== Mus musculus Utp25 U3 small nucleolar RNA-associated protein 25 homolog ==

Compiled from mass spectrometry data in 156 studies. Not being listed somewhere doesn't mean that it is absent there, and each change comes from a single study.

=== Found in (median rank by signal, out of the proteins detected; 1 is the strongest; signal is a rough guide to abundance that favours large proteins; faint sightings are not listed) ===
activated CD4+ T cells | no. 690 of 4600 (2 studies, 650 to 730)
lymph node T cells | no. 1300 of 7000 (1 study)
E0771 cells | no. 1300 of 6000 (1 study)
Th2 cells | no. 1600 of 7200 (2 studies, 1200 to 1900)
embryo head | no. 1700 of 7400 (1 study)
B16-F10 cells | no. 1800 of 7400 (1 study)
LLC cells | no. 1800 of 5500 (1 study)
activated splenocytes | no. 1800 of 5000 (1 study)
activated B cells | no. 2200 of 7800 (2 studies, 2000 to 2400)
immortalized bone marrow-derived macrophages | no. 1800 of 5100 (3 studies, 1800 to 2700)
IMG microglial cells | no. 2300 of 7700 (2 studies, 1500 to 3000)
spermatogonia | no. 2100 of 5900 (2 studies, 1500 to 2600)
CD8+ T cells | no. 2300 of 6700 (11 studies, middle half 2100 to 2500)
naive CD8+ T cells | no. 1900 of 4700 (2 studies, 1700 to 2200)
BMA3.1A7 cells | no. 2100 of 5500 (1 study)
anterior presomitic mesoderm | no. 2500 of 7500 (1 study)
blood progenitor cells | no. 2600 of 8300 (1 study)
hepatoma cells | no. 2600 of 8600 (1 study)
naive CD4+ T cells | no. 1800 of 4200 (2 studies, 1800 to 1900)
somites | no. 2500 of 7500 (1 study)
Ba/F3 cells | no. 2100 of 5300 (2 studies, 2100 to 2200)
posterior presomitic mesoderm | no. 2500 of 7400 (1 study)
mast cells | no. 2500 of 6600 (1 study)
NIH-3T3 cells | no. 2500 of 6800 (3 studies, 2400 to 2700)
T cells | no. 2600 of 6800 (2 studies, 2400 to 2800)
J774A.1 cells | no. 2400 of 5900 (1 study)
muscle stem cells | no. 2500 of 5900 (2 studies, 2400 to 2600)
B cells | no. 2700 of 6800 (2 studies, 1300 to 4200)
gastruloids | no. 2400 of 5000 (1 study)
immortalized macrophages | no. 2400 of 4900 (1 study)
pre-B cells | no. 1900 of 3100 (1 study)
LM3 cells | no. 2600 of 5800 (1 study)
lung adenocarcinoma cells | no. 2600 of 5500 (1 study)
cytotoxic T cells | no. 2900 of 6600 (5 studies, 2200 to 3900)
bone marrow-derived macrophages | no. 3100 of 7800 (1 study)
cortical neurons | no. 3000 of 6900 (1 study)
spermatocytes | no. 3000 of 7000 (1 study)
RAW264.7 cells | no. 2600 of 5300 (3 studies, 1600 to 2700)
CD4+ T cells | no. 3000 of 7100 (6 studies, 2300 to 3500)
T-cell blasts | no. 2400 of 4100 (1 study)
head | no. 2800 of 5800 (1 study)
fibroblasts | no. 3300 of 7900 (1 study)
microglia | no. 3100 of 6600 (4 studies, 1700 to 4300)
MEF cells | no. 2700 of 5100 (1 study)
CGR8 cells | no. 3000 of 6000 (1 study)
thymus | no. 3400 of 7800 (3 studies, 2200 to 3400)
spleen B cells | no. 3000 of 5900 (2 studies, 2500 to 3400)
kidney medullary cells | no. 2600 of 4200 (1 study)
embryo | no. 3000 of 5700 (1 study)
AML12 cells | no. 3000 of 5600 (2 studies, 2500 to 3600)
preCFU-E bone marrow progenitors | no. 2700 of 4400 (1 study)
embryonic stem cells | no. 3000 of 5300 (20 studies, middle half 2000 to 3300)
BV-2 cells | no. 3500 of 7100 (2 studies, 3300 to 3800)
spinal cord stem cell cultures | no. 3700 of 7700 (1 study)
mIMCD3 cells | no. 3100 of 5400 (1 study)
Hepa 1-6 cells | no. 3800 of 7800 (1 study)
neocortex | no. 3100 of 5100 (1 study)
colon epithelial cells | no. 3800 of 7700 (1 study)
MutuDC cells | no. 3600 of 6400 (1 study)
ovary | no. 4000 of 7900 (1 study)
hepatocytes | no. 3800 of 7100 (2 studies, 3300 to 4300)
Th17 cells | no. 3600 of 6000 (1 study)
embryonic fibroblasts | no. 3800 of 6800 (14 studies, middle half 2900 to 4000)
intestinal organoids | no. 3400 of 5300 (2 studies, 3100 to 3800)
primary neurons | no. 4600 of 9200 (1 study)
femur | no. 3800 of 6200 (1 study)
primary myoblasts | no. 3700 of 6000 (1 study)
hematopoietic progenitor cells | no. 3900 of 6600 (1 study)
small cell lung cancer cells | no. 3700 of 5700 (1 study)
pancreas | no. 4200 of 7400 (2 studies, 3600 to 4700)
pelvis | no. 3900 of 6100 (1 study)
pluripotent stem cells | no. 4200 of 7000 (1 study)
testis | no. 4900 of 9600 (2 studies)
spinal cord macrophages | no. 5000 of 8400 (1 study)
tenocytes | no. 4300 of 6200 (1 study)
spleen | no. 5000 of 8200 (4 studies, 4300 to 5300)
colon | no. 5600 of 9400 (2 studies, 5100 to 6000)
lung fibroblasts | no. 4900 of 7100 (1 study)
glomeruli | no. 6200 of 9700 (1 study)
liver | no. 7200 of 11000 (1 study)

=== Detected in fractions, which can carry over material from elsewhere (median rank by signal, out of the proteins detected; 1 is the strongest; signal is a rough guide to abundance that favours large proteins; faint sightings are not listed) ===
embryonic stem cells, chromatin | no. 540 of 3900 (4 studies, 350 to 690)
pluripotent stem cells, chromatin | no. 930 of 5600 (1 study)
embryonic stem cells, nucleus | no. 1100 of 6700 (1 study)
embryonic stem cells, nuclear extract | no. 930 of 3200 (2 studies, 780 to 1100)
early differentiated embryonic stem cells, chromatin | no. 1200 of 4200 (1 study)
mesothelial cells, membranes | no. 1700 of 6000 (1 study)

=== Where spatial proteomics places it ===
nucleus, non-chromatin | E14TG2a cells
nucleus | liver

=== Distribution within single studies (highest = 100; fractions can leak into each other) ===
BV-2 cells 100, microglia 55, cultured microglia 5

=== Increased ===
LPS + IL-4 stimulation vs naive — primary B cells from mouse lymph nodes, activated in culture — 6.2x (n=3)
activated vs naive — primary B cells from mouse lymph nodes — 4.6x (n=3)
LPS and IL-4 (24 h) vs naive — CD19+ B cells sorted from lymph nodes of adult C57BL/6 mice — 3.1x (n=3)
anti-CD40 + IL-4 (40 h) vs naive — B cells purified from lymph nodes of adult C57BL/6 mice — 1.5x (n=3)
anti-IgM (40 h) vs naive — B cells purified from lymph nodes of adult C57BL/6 mice — 1.7x (n=3)
anti-IgM + anti-CD40 (40 h) vs naive — B cells purified from lymph nodes of adult C57BL/6 mice — 2x (n=3)
anti-IgM + anti-CD40 + IL-4 (40 h) vs naive — B cells purified from lymph nodes of adult C57BL/6 mice — 2x (n=3)
anti-IgM + IL-4 (40 h) vs naive — B cells purified from lymph nodes of adult C57BL/6 mice — 1.9x (n=3)
4 weeks vs 1 week of age — brain of C57BL/6J mice — 1.6x (n=9)
CD3/CD28 activation for 48 h vs non-stimulated, empty vector — primary CD4+ T cells from mice transduced with an empty vector — 1.5x (n=4)
CD3/CD28 stimulation for 48 h vs not stimulated, Foxk1 knockout — CD8+ T cells from wild-type mice — 1.5x (n=4)
ZNG1 mutant vs wild type, both with Beng50 — cultured mouse cells with mutant ZNG1 vs cultured mouse cells with wild-type ZNG1 — 1.9x (n=4)
CYLD-deficient vs wild-type, day 4 of reprogramming — mouse embryonic fibroblasts and early iPSC colonies during reprogramming with Yamanaka factors — 1.5x (n=3)
48 h of epiblast-like cell induction vs untreated — mouse embryonic stem cells (E14TG2a) differentiated towards epiblast-like cells — 1.8x (n=4)
72 h of epiblast-like cell induction vs untreated — mouse embryonic stem cells (E14TG2a) differentiated towards epiblast-like cells — 1.7x (n=4)
serum/LIF steady state vs 2iL ground state — mouse E14Tg2a embryonic stem cells — 1.6x (n=3)
epiblast-like stem cells (72 h) vs 2iL ground state — mouse E14Tg2a embryonic stem cells — 1.5x (n=3)
2iL to serum/LIF for 3 days vs 2iL — mouse E14Tg2a embryonic stem cells — 1.7x (n=3)
2iL to serum/LIF for 7 days vs 2iL — mouse E14Tg2a embryonic stem cells — 1.5x (n=3)
wild-type Citrobacter rodentium infection vs uninfected — intestinal epithelial cells isolated from the colon of mice — 1.7x (n=2)
late 2-cell embryo vs late 1-cell embryo — mouse oocytes and preimplantation embryos — quantified only in late 2-cell (n=3)
liver-specific Lonp1 knockout vs wild type — liver of mice — 1.9x (n=3)
24 h activation with anti-CD3/CD28 vs resting, young mice — naive CD4+ T cells purified from spleens of mice — 2.2x (n=3)
siRNA knockdown vs negative control siRNA — cultured NG2-positive pericytes from mouse skin — 3.1x (n=3)
round spermatids vs late diplotene spermatocytes — sorted male germ cells from mouse testis — 3.4x (n=3)

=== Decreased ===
Myc knockout vs control — splenic follicular B cells from mice, sorted and activated in culture with anti-IgM and IL-4 for 24 h — 1.6x (n=3)
C. rodentium-attached vs non-attached cells, wild-type infection at 6 dpi — EpCAM+ colonic epithelial cells sorted from distal colon of C57BL/6 mice — 1.9x (n=3)
C. rodentium-attached vs non-attached cells, CRM12 infection at 6 dpi — EpCAM+ colonic epithelial cells sorted from distal colon of C57BL/6 mice — 2.2x (n=3)
2i + LIF medium vs serum + LIF medium — chromatin purified by SPACE from 46C mouse embryonic stem cells — 2.6x (n=2)
Pam3CSK4 priming then transfected lipid IVa vs untreated — immortalized bone-marrow-derived macrophages from mice — 1.6x (n=3)
differentiated enterocyte-like state (Wnt inhibition with IWP-2) vs crypt-like state (Wnt stimulation with CHIR99021) — mini-gut organoids grown from mouse Lgr5+ intestinal stem cells in Matrigel — 2.7x (n=3)
differentiated (Wnt inhibition, IWP-2) vs crypt-like (Wnt stimulation, CHIR99021) — mini-gut organoids grown in Matrigel from mouse Lgr5+ intestinal stem cells — 2.7x (n=3)
IL-4 vs untreated — cultured primary mouse mast cells — 1.7x (n=4)
IgE and IL-33 vs untreated — cultured primary mouse mast cells — 1.7x (n=4)
IL-4 and IL-33 vs untreated — cultured primary mouse mast cells — 2.2x (n=4)
IgE, IL-4 and IL-33 vs untreated — cultured primary mouse mast cells — 2x (n=4)
zygotene vs leptotene spermatocytes — sorted male germ cells from mouse testis — 1.6x (n=3)
early pachytene vs zygotene spermatocytes — sorted male germ cells from mouse testis — 1.5x (n=3)
early diplotene vs late pachytene spermatocytes — sorted male germ cells from mouse testis — 3.3x (n=3)
cold (5 °C) vs thermoneutral (30 °C), 3 weeks — subcutaneous white adipose tissue of male C57BL/6J mice — quantified only in sWAT thermoneutral (n=5)

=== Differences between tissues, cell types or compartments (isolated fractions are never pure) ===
thymus vs spleen — Mus musculus — quantified only in thymus (n=3)